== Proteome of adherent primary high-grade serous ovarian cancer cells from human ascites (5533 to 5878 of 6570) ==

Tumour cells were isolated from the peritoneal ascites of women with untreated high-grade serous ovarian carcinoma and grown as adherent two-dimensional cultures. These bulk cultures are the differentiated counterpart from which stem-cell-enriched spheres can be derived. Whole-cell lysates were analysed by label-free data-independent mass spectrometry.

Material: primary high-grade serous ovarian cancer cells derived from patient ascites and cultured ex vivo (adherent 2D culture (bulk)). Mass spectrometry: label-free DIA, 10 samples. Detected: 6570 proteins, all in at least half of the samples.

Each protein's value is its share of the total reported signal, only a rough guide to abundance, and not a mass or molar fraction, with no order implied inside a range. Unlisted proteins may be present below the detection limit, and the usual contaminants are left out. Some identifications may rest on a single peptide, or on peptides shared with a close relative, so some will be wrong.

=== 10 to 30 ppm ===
ADAMTS1 (A disintegrin and metalloproteinase with thrombospondin motifs 1) [Q9UHI8]; ALG6 (Dolichyl pyrophosphate Man9GlcNAc2 alpha-1,3-glucosyltransferase) [Q9Y672]; ANAPC16 (Anaphase-promoting complex subunit 16) [Q96DE5]; AP5M1 (AP-5 complex subunit mu-1) [Q9H0R1]; APOBEC3F (DNA dC->dU-editing enzyme APOBEC-3F) [Q8IUX4]; ARAF (Serine/threonine-protein kinase A-Raf) [P10398]; ARHGEF11 (Rho guanine nucleotide exchange factor 11) [O15085]; ATF1 (Cyclic AMP-dependent transcription factor ATF-1) [P18846]; ATL1 (Atlastin-1) [Q8WXF7]; BCR (Breakpoint cluster region protein) [P11274]; CA13 (Carbonic anhydrase 13) [Q8N1Q1]; CARD16 (Caspase recruitment domain-containing protein 16) [Q5EG05]; CDK1 (Cyclin-dependent kinase 1) [P06493]; CDYL (Chromodomain Y-like protein) [Q9Y232]; CEP41 (Centrosomal protein of 41 kDa) [Q9BYV8]; CGREF1 (Cell growth regulator with EF hand domain protein 1) [Q99674]; CHL1 (Neural cell adhesion molecule L1-like protein) [O00533]; CHSY3 (Chondroitin sulfate synthase 3) [Q70JA7]; CHUK (Inhibitor of nuclear factor kappa-B kinase subunit alpha) [O15111]; CLIC2 (Chloride intracellular channel protein 2) [O15247]; CLK3 (Dual specificity protein kinase CLK3) [P49761]; CLYBL (Citramalyl-CoA lyase, mitochondrial) [Q8N0X4]; COQ3 (Ubiquinone biosynthesis O-methyltransferase, mitochondrial) [Q9NZJ6]; CREBBP (CREB-binding protein) [Q92793].
DAAM1 (Disheveled-associated activator of morphogenesis 1) [Q9Y4D1]; DCP1A (mRNA-decapping enzyme 1A) [Q9NPI6]; DCPS (m7GpppX diphosphatase) [Q96C86]; DDX31 (ATP-dependent DNA helicase DDX31) [Q9H8H2]; DHX8 (ATP-dependent RNA helicase DHX8) [Q14562]; DNAJC21 (DnaJ homolog subfamily C member 21) [Q5F1R6]; DNASE1L1 (Deoxyribonuclease-1-like 1) [P49184]; DOCK1 (Dedicator of cytokinesis protein 1) [Q14185]; DTD2 (D-aminoacyl-tRNA deacylase 2) [Q96FN9]; DUSP12 (Dual specificity protein phosphatase 12) [Q9UNI6]; DVL3 (Segment polarity protein dishevelled homolog DVL-3) [Q92997]; EED (Polycomb protein EED) [O75530]; EFCAB14 (EF-hand calcium-binding domain-containing protein 14) [O75071]; EPHB4 (Ephrin type-B receptor 4) [P54760]; ERBB2 (Receptor tyrosine-protein kinase erbB-2) [P04626]; FAM219A (Protein FAM219A) [Q8IW50]; FBN1 (Fibrillin-1) [P35555]; FITM2 (Acyl-coenzyme A diphosphatase FITM2) [Q8N6M3]; FURIN (Furin) [P09958]; GALNT10 (Polypeptide N-acetylgalactosaminyltransferase 10) [Q86SR1]; GALNT12 (Polypeptide N-acetylgalactosaminyltransferase 12) [Q8IXK2]; GASK1B (Golgi-associated kinase 1B) [Q6UWH4]; GBP3 (Guanylate-binding protein 3) [Q9H0R5]; GCFC2 (Intron Large complex component GCFC2) [P16383].
GGACT (Gamma-glutamylaminecyclotransferase) [Q9BVM4]; GK2 (Glycerol kinase 2) [Q14410]; HEATR6 (HEAT repeat-containing protein 6) [Q6AI08]; HEMK2 (Methyltransferase HEMK2) [Q9Y5N5]; HPDL (4-hydroxyphenylpyruvate dioxygenase-like protein) [Q96IR7]; HSPG2 (Basement membrane-specific heparan sulfate proteoglycan core protein) [P98160]; IMPACT (Protein IMPACT) [Q9P2X3]; JCAD (Junctional cadherin 5-associated protein) [Q9P266]; KCTD9 (BTB/POZ domain-containing protein KCTD9) [Q7L273]; KIDINS220 (Kinase D-interacting substrate of 220 kDa) [Q9ULH0]; KLHL5 (Kelch-like protein 5) [Q96PQ7]; KRTCAP2 (Dolichyl-diphosphooligosaccharide--protein glycosyltransferase subunit KCP2) [Q8N6L1]; KYAT1 (Kynurenine--oxoglutarate transaminase 1) [Q16773]; L2HGDH (L-2-hydroxyglutarate dehydrogenase, mitochondrial) [Q9H9P8]; LRRC14 (Leucine-rich repeat-containing protein 14) [Q15048]; MAP3K20 (Mitogen-activated protein kinase kinase kinase 20) [Q9NYL2]; MATN2 (Matrilin-2) [O00339]; ME3 (NADP-dependent malic enzyme, mitochondrial) [Q16798]; MED1 (Mediator of RNA polymerase II transcription subunit 1) [Q15648]; METTL14 (N(6)-adenosine-methyltransferase non-catalytic subunit METTL14) [Q9HCE5]; MICAL1 ([F-actin]-monooxygenase MICAL1) [Q8TDZ2]; MOXD1 (DBH-like monooxygenase protein 1) [Q6UVY6]; MPC1 (Mitochondrial pyruvate carrier 1) [Q9Y5U8]; MTFMT (Methionyl-tRNA formyltransferase, mitochondrial) [Q96DP5].
MTM1 (Myotubularin) [Q13496]; MYL12A (Myosin regulatory light chain 12A) [P19105]; MYO10 (Unconventional myosin-X) [Q9HD67]; NEBL (Nebulette) [O76041]; NFATC2IP (NFATC2-interacting protein) [Q8NCF5]; NKIRAS1 (NF-kappa-B inhibitor-interacting Ras-like protein 1) [Q9NYS0]; NME3 (Nucleoside diphosphate kinase 3) [Q13232]; NRF1 (Nuclear respiratory factor 1) [Q16656]; OBSL1 (Obscurin-like protein 1) [O75147]; OXR1 (Oxidation resistance protein 1) [Q8N573]; PCNT (Pericentrin) [O95613]; PDZD11 (PDZ domain-containing protein 11) [Q5EBL8]; PEX13 (Peroxisomal membrane protein PEX13) [Q92968]; PEX5 (Peroxisomal targeting signal 1 receptor) [P50542]; PHAX (Phosphorylated adapter RNA export protein) [Q9H814]; PHLDA2 (Pleckstrin homology-like domain family A member 2) [Q53GA4]; POLE3 (DNA polymerase epsilon subunit 3) [Q9NRF9]; POMT1 (Protein O-mannosyl-transferase 1) [Q9Y6A1]; PRKACB (cAMP-dependent protein kinase catalytic subunit beta) [P22694]; PTPRG (Receptor-type tyrosine-protein phosphatase gamma) [P23470]; RAET1L/RAET1G/ULBP2 (UL16-binding protein 6) [Q5VY80]; RERE (Arginine-glutamic acid dipeptide repeats protein) [Q9P2R6]; RIOK2 (Serine/threonine-protein kinase RIO2) [Q9BVS4]; RPP25L (Ribonuclease P protein subunit p25-like protein) [Q8N5L8].
RPS6KA1 (Ribosomal protein S6 kinase alpha-1) [Q15418]; SCAF8 (SR-related and CTD-associated factor 8) [Q9UPN6]; SDHAF2 (Succinate dehydrogenase assembly factor 2, mitochondrial) [Q9NX18]; SFSWAP (Splicing factor, suppressor of white-apricot homolog) [Q12872]; SFXN4 (Sideroflexin-4) [Q6P4A7]; SHARPIN (Sharpin) [Q9H0F6]; SLC17A5 (Sialin) [Q9NRA2]; SLC35B3 (Adenosine 3'-phospho 5'-phosphosulfate transporter 2) [Q9H1N7]; SPAG1 (Sperm-associated antigen 1) [Q07617]; SPEN (Msx2-interacting protein) [Q96T58]; SPON1 (Spondin-1) [Q9HCB6]; SRPK1 (SRSF protein kinase 1) [Q96SB4]; STAG1 (Cohesin subunit SA-1) [Q8WVM7]; STON2 (Stonin-2) [Q8WXE9]; SYNJ2 (Synaptojanin-2) [O15056]; SZRD1 (SUZ RNA-binding domain-containing) [Q7Z422]; TAFAZZIN (Tafazzin) [Q16635]; TDRP (Testis development-related protein) [Q86YL5]; TFIP11 (Tuftelin-interacting protein 11) [Q9UBB9]; TGFBRAP1 (Transforming growth factor-beta receptor-associated protein 1) [Q8WUH2]; TIMELESS (Protein timeless homolog) [Q9UNS1]; TMEM11 (Transmembrane protein 11, mitochondrial) [P17152]; TRAF3IP1 (TRAF3-interacting protein 1) [Q8TDR0]; TRPT1 (tRNA 2'-phosphotransferase 1) [Q86TN4].
TSPYL1 (Testis-specific Y-encoded-like protein 1) [Q9H0U9]; TTC7A (Tetratricopeptide repeat protein 7A) [Q9ULT0]; UBA7 (Ubiquitin-like modifier-activating enzyme 7) [P41226]; UBR5 (E3 ubiquitin-protein ligase UBR5) [O95071]; USP11 (Ubiquitin carboxyl-terminal hydrolase 11) [P51784]; USP13 (Ubiquitin carboxyl-terminal hydrolase 13) [Q92995]; VPS13A (Intermembrane lipid transfer protein VPS13A) [Q96RL7]; WDFY4 (WD repeat- and FYVE domain-containing protein 4) [Q6ZS81]; XRCC4 (DNA repair protein XRCC4) [Q13426]; YEATS4 (YEATS domain-containing protein 4) [O95619]; ZNF428 (Zinc finger protein 428) [Q96B54]; ZRANB2 (Zinc finger Ran-binding domain-containing protein 2) [O95218]; ZZEF1 (Zinc finger ZZ-type and EF-hand domain-containing protein 1) [O43149].

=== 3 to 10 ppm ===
ABHD4 ((Lyso)-N-acylphosphatidylethanolamine lipase) [Q8TB40]; ACE (Angiotensin-converting enzyme) [P12821]; AKAP11 (A-kinase anchor protein 11) [Q9UKA4]; AKT3 (RAC-gamma serine/threonine-protein kinase) [Q9Y243]; ALOX15 (Polyunsaturated fatty acid lipoxygenase ALOX15) [P16050]; ANKS1A (Ankyrin repeat and SAM domain-containing protein 1A) [Q92625]; AP4B1 (AP-4 complex subunit beta-1) [Q9Y6B7]; APTX (Aprataxin) [Q7Z2E3]; ARHGAP12 (Rho GTPase-activating protein 12) [Q8IWW6]; ARL2BP (ADP-ribosylation factor-like protein 2-binding protein) [Q9Y2Y0]; ATAD2 (ATPase family AAA domain-containing protein 2) [Q6PL18]; ATE1 (Arginyl-tRNA--protein transferase 1) [O95260]; ATP13A2 (Polyamine-transporting ATPase 13A2) [Q9NQ11]; ATRX (Transcriptional regulator ATRX) [P46100]; BANP (Protein BANP) [Q8N9N5]; BBS2 (BBSome complex member BBS2) [Q9BXC9]; BLOC1S5 (Biogenesis of lysosome-related organelles complex 1 subunit 5) [Q8TDH9]; BLTP3A (Bridge-like lipid transfer protein family member 3A) [Q6BDS2]; BRD8 (Bromodomain-containing protein 8) [Q9H0E9]; CAPN7 (Calpain-7) [Q9Y6W3]; CARNS1 (Carnosine synthase 1) [A5YM72]; CCDC43 (Coiled-coil domain-containing protein 43) [Q96MW1]; CD14 (Monocyte differentiation antigen CD14) [P08571]; CDK13 (Cyclin-dependent kinase 13) [Q14004]; CDKN2B (Cyclin-dependent kinase 4 inhibitor B) [P42772]; CEP43 (Centrosomal protein 43) [O95684]; CHCHD6 (MICOS complex subunit MIC25) [Q9BRQ6]; CHD2 (Chromodomain-helicase-DNA-binding protein 2) [O14647]; CHM (Rab proteins geranylgeranyltransferase component A 1) [P24386].
CKMT1A (Creatine kinase U-type, mitochondrial) [P12532]; CLASP2 (CLIP-associating protein 2) [O75122]; CNOT2 (CCR4-NOT transcription complex subunit 2) [Q9NZN8]; COQ8A (Atypical kinase COQ8A, mitochondrial) [Q8NI60]; COQ8B (Atypical kinase COQ8B, mitochondrial) [Q96D53]; COX11 (Cytochrome c oxidase assembly protein COX11, mitochondrial) [Q9Y6N1]; CPM (Carboxypeptidase M) [P14384]; CTDP1 (RNA polymerase II subunit A C-terminal domain phosphatase) [Q9Y5B0]; DCAF1 (DDB1- and CUL4-associated factor 1) [Q9Y4B6]; DCBLD1 (Discoidin, CUB and LCCL domain-containing protein 1) [Q8N8Z6]; DCP2 (m7GpppN-mRNA hydrolase) [Q8IU60]; DCUN1D3 (DCN1-like protein 3) [Q8IWE4]; DDX28 (Probable ATP-dependent RNA helicase DDX28) [Q9NUL7]; DEPTOR (DEP domain-containing mTOR-interacting protein) [Q8TB45]; DGAT1 (Diacylglycerol O-acyltransferase 1) [O75907]; DGKE (Diacylglycerol kinase epsilon) [P52429]; DHX33 (ATP-dependent RNA helicase DHX33) [Q9H6R0]; DLG3 (Disks large homolog 3) [Q92796]; DMAC2 (Distal membrane-arm assembly complex protein 2) [Q9NW81]; DNAJC2 (DnaJ homolog subfamily C member 2) [Q99543]; DTWD1 (tRNA-uridine aminocarboxypropyltransferase 1) [Q8N5C7]; DUS3L (tRNA-dihydrouridine(47) synthase [NAD(P)(+)]-like) [Q96G46]; DVL2 (Segment polarity protein dishevelled homolog DVL-2) [O14641]; DYNC2H1 (Cytoplasmic dynein 2 heavy chain 1) [Q8NCM8]; ECHDC3 (Enoyl-CoA hydratase domain-containing protein 3, mitochondrial) [Q96DC8]; ELOA (Elongin-A) [Q14241]; FADS3 (Fatty acid desaturase 3) [Q9Y5Q0]; FCSK (L-fucose kinase) [Q8N0W3]; FHIT (Bis(5'-adenosyl)-triphosphatase) [P49789].
FOXO3 (Forkhead box protein O3) [O43524]; FRMD6 (FERM domain-containing protein 6) [Q96NE9]; GABPA (GA-binding protein alpha chain) [Q06546]; GLIPR1 (Glioma pathogenesis-related protein 1) [P48060]; GLMP (Glycosylated lysosomal membrane protein) [Q8WWB7]; GMPR (GMP reductase 1) [P36959]; GPCPD1 (Glycerophosphocholine phosphodiesterase GPCPD1) [Q9NPB8]; GPRC5B (G-protein coupled receptor family C group 5 member B) [Q9NZH0]; GRAMD2B (GRAM domain-containing protein 2B) [Q96HH9]; GTF2E1 (General transcription factor IIE subunit 1) [P29083]; GTPBP3 (5-taurinomethyluridine-[tRNA] synthase subunit GTPB3, mitochondrial) [Q969Y2]; GXYLT2 (Glucoside xylosyltransferase 2) [A0PJZ3]; GYG2 (Glycogenin-2) [O15488]; HDDC3 (Guanosine-3',5'-bis(diphosphate) 3'-pyrophosphohydrolase MESH1) [Q8N4P3]; HEATR5B (HEAT repeat-containing protein 5B) [Q9P2D3]; HIP1 (Huntingtin-interacting protein 1) [O00291]; HLA-DRA (HLA class II histocompatibility antigen, DR alpha chain) [P01903]; HLCS (Biotin--protein ligase) [P50747]; HNMT (Histamine N-methyltransferase) [P50135]; HSPA12A (Heat shock 70 kDa protein 12A) [O43301]; IBTK (Inhibitor of Bruton tyrosine kinase) [Q9P2D0]; ICOSLG (ICOS ligand) [O75144]; IGFL1 (Insulin growth factor-like family member 1) [Q6UW32]; IRAK1 (Interleukin-1 receptor-associated kinase 1) [P51617]; ITPKB/ITPKC (Inositol-trisphosphate 3-kinase B) [P27987]; KCTD10 (BTB/POZ domain-containing adapter for CUL3-mediated RhoA degradation protein 3) [Q9H3F6]; KIF13B (Kinesin-like protein KIF13B) [Q9NQT8]; KIF3A (Kinesin-like protein KIF3A) [Q9Y496]; KIFAP3 (Kinesin-associated protein 3) [Q92845].
KIFC3 (Kinesin-like protein KIFC3) [Q9BVG8]; L1CAM (Neural cell adhesion molecule L1) [P32004]; LAMB3 (Laminin subunit beta-3) [Q13751]; LIG4 (DNA ligase 4) [P49917]; LPCAT4 (Lysophospholipid acyltransferase LPCAT4) [Q643R3]; LPIN3 (Phosphatidate phosphatase LPIN3) [Q9BQK8]; LRCH1 (Leucine-rich repeat and calponin homology domain-containing protein 1) [Q9Y2L9]; LRRC20 (Leucine-rich repeat-containing protein 20) [Q8TCA0]; LRRC41 (Leucine-rich repeat-containing protein 41) [Q15345]; LRRC42 (Leucine-rich repeat-containing protein 42) [Q9Y546]; LRSAM1 (E3 ubiquitin-protein ligase LRSAM1) [Q6UWE0]; MAP2K3 (Dual specificity mitogen-activated protein kinase kinase 3) [P46734]; MCL1 (Induced myeloid leukemia cell differentiation protein Mcl-1) [Q07820]; MED23 (Mediator of RNA polymerase II transcription subunit 23) [Q9ULK4]; MFSD10 (Major facilitator superfamily domain-containing protein 10) [Q14728]; MORC2 (ATPase MORC2) [Q9Y6X9]; MPDZ (Multiple PDZ domain protein) [O75970]; MREG (Melanoregulin) [Q8N565]; MT2A (Metallothionein-2) [P02795]; MTURN (Maturin) [Q8N3F0]; MXRA5 (Matrix-remodeling-associated protein 5) [Q9NR99]; NAA40 (N-alpha-acetyltransferase 40) [Q86UY6]; NDUFA1 (NADH dehydrogenase [ubiquinone] 1 alpha subcomplex subunit 1) [O15239]; NDUFAF1 (Complex I intermediate-associated protein 30, mitochondrial) [Q9Y375]; NDUFAF6 (NADH dehydrogenase (ubiquinone) complex I, assembly factor 6) [Q330K2]; NEDD1 (Protein NEDD1) [Q8NHV4]; NELFA (Negative elongation factor A) [Q9H3P2]; NEO1 (Neogenin) [Q92859]; NID2 (Nidogen-2) [Q14112].
NIPBL (Nipped-B-like protein) [Q6KC79]; NOMO1 (BOS complex subunit NOMO1) [Q15155]; NR2F1/NR2F2 (COUP transcription factor 1) [P10589]; NTAQ1 (Protein N-terminal glutamine amidohydrolase) [Q96HA8]; NUDT16 (U8 snoRNA-decapping enzyme) [Q96DE0]; ODC1 (Ornithine decarboxylase) [P11926]; OGFOD1 (Prolyl 3-hydroxylase OGFOD1) [Q8N543]; OMA1 (Metalloendopeptidase OMA1, mitochondrial) [Q96E52]; OPCML (Opioid-binding protein/cell adhesion molecule) [Q14982]; OR1F2P (Putative olfactory receptor 1F2) [Q96R84]; ORC3 (Origin recognition complex subunit 3) [Q9UBD5]; PAFAH2 (Platelet-activating factor acetylhydrolase 2, cytoplasmic) [Q99487]; PAIP2 (Polyadenylate-binding protein-interacting protein 2) [Q9BPZ3]; PARP16 (Protein mono-ADP-ribosyltransferase PARP16) [Q8N5Y8]; PATJ (InaD-like protein) [Q8NI35]; PCID2 (PCI domain-containing protein 2) [Q5JVF3]; PCSK2 (Neuroendocrine convertase 2) [P16519]; PCSK9 (Proprotein convertase subtilisin/kexin type 9) [Q8NBP7]; PDGFD (Platelet-derived growth factor D) [Q9GZP0]; PDPN (Podoplanin) [Q86YL7]; PEX6 (Peroxisomal ATPase PEX6) [Q13608]; PHRF1 (PHD and RING finger domain-containing protein 1) [Q9P1Y6]; PKP3 (Plakophilin-3) [Q9Y446]; PLXNA1 (Plexin-A1) [Q9UIW2]; POLR3E (DNA-directed RNA polymerase III subunit RPC5) [Q9NVU0]; PPP2R5E (Serine/threonine-protein phosphatase 2A 56 kDa regulatory subunit epsilon isoform) [Q16537]; PPP3CC (Serine/threonine-protein phosphatase 2B catalytic subunit gamma isoform) [P48454]; PRKAB2 (5'-AMP-activated protein kinase subunit beta-2) [O43741]; PTPN6 (Tyrosine-protein phosphatase non-receptor type 6) [P29350].
PTPN9 (Tyrosine-protein phosphatase non-receptor type 9) [P43378]; RASGRF2 (Ras-specific guanine nucleotide-releasing factor 2) [O14827]; RBBP6 (E3 ubiquitin-protein ligase RBBP6) [Q7Z6E9]; RBM5 (RNA-binding protein 5) [P52756]; RICTOR (Rapamycin-insensitive companion of mTOR) [Q6R327]; RIF1 (Telomere-associated protein RIF1) [Q5UIP0]; RILPL1 (RILP-like protein 1) [Q5EBL4]; RIT1 (GTP-binding protein Rit1) [Q92963]; RPAP2 (Putative RNA polymerase II subunit B1 CTD phosphatase RPAP2) [Q8IXW5]; RPL26L1 (Ribosomal protein uL24-like) [Q9UNX3]; RRAGA (Ras-related GTP-binding protein A) [Q7L523]; SDHC (Succinate dehydrogenase cytochrome b560 subunit, mitochondrial) [Q99643]; SDR39U1 (Epimerase family protein SDR39U1) [Q9NRG7]; SEC14L4 (SEC14-like protein 4) [Q9UDX3]; SEPTIN5 (Septin-5) [Q99719]; SERPINI1 (Neuroserpin) [Q99574]; SETDB1 (Histone-lysine N-methyltransferase SETDB1) [Q15047]; SLAIN2 (SLAIN motif-containing protein 2) [Q9P270]; SLC27A3 (Long-chain fatty acid transport protein 3) [Q5K4L6]; SLC4A10 (Sodium-driven chloride bicarbonate exchanger) [Q6U841]; SLFN11 (Schlafen family member 11) [Q7Z7L1]; SMG1 (Serine/threonine-protein kinase SMG1) [Q96Q15]; SMURF2 (E3 ubiquitin-protein ligase SMURF2) [Q9HAU4]; SORBS2 (Sorbin and SH3 domain-containing protein 2) [O94875]; SORCS2 (VPS10 domain-containing receptor SorCS2) [Q96PQ0]; SPDL1 (Protein Spindly) [Q96EA4]; SPIN1 (Spindlin-1) [Q9Y657]; SSNA1 (Microtubule nucleation factor SSNA1) [O43805]; STARD3 (StAR-related lipid transfer protein 3) [Q14849].
STBD1 (Starch-binding domain-containing protein 1) [O95210]; SUOX (Sulfite oxidase, mitochondrial) [P51687]; SYDE1 (Rho GTPase-activating protein SYDE1) [Q6ZW31]; TANC1 (Protein TANC1) [Q9C0D5]; TANGO2 (Transport and Golgi organization protein 2 homolog) [Q6ICL3]; TANGO6 (Transport and Golgi organization protein 6 homolog) [Q9C0B7]; TBC1D7 (TBC1 domain family member 7) [Q9P0N9]; TDP1 (Tyrosyl-DNA phosphodiesterase 1) [Q9NUW8]; TDRKH (Tudor and KH domain-containing protein) [Q9Y2W6]; TEFM (Transcription elongation factor, mitochondrial) [Q96QE5]; TENM2 (Teneurin-2) [Q9NT68]; TGFB1 (Transforming growth factor beta-1 proprotein) [P01137]; TMEM120A (Transmembrane protein 120A) [Q9BXJ8]; TMEM50A (Transmembrane protein 50A) [O95807]; TMEM59 (Transmembrane protein 59) [Q9BXS4]; TMTC1 (Protein O-mannosyl-transferase TMTC1) [Q8IUR5]; TMTC2 (Protein O-mannosyl-transferase TMTC2) [Q8N394]; TNFRSF21 (Tumor necrosis factor receptor superfamily member 21) [O75509]; TOR3A (Torsin-3A) [Q9H497]; TRAF2 (TNF receptor-associated factor 2) [Q12933]; TRIM33 (E3 ubiquitin-protein ligase TRIM33) [Q9UPN9]; TRIM38 (E3 ubiquitin-protein ligase TRIM38) [O00635]; TTC17 (Tetratricopeptide repeat protein 17) [Q96AE7]; TUT7 (Terminal uridylyltransferase 7) [Q5VYS8]; UBR3 (E3 ubiquitin-protein ligase UBR3) [Q6ZT12]; UMAD1 (UBAP1-MVB12-associated (UMA)-domain containing protein 1) [C9J7I0]; USP53 (Ubiquitin carboxyl-terminal hydrolase 53) [Q70EK8]; UTP3 (Something about silencing protein 10) [Q9NQZ2]; VANGL1 (Vang-like protein 1) [Q8TAA9].
WDR45B (WD repeat domain phosphoinositide-interacting protein 3) [Q5MNZ6]; WRNIP1 (ATPase WRNIP1) [Q96S55]; XIAP (E3 ubiquitin-protein ligase XIAP) [P98170]; XPO6 (Exportin-6) [Q96QU8]; YJU2 (Splicing factor YJU2) [Q9BW85]; YY2/YY1 (Transcription factor YY2) [O15391]; ZBTB8OS (Protein archease) [Q8IWT0]; ZC3HAV1L (Zinc finger CCCH-type antiviral protein 1-like) [Q96H79]; ZC3HC1 (Zinc finger C3HC-type protein 1) [Q86WB0]; ZNF593 (Zinc finger protein 593) [O00488].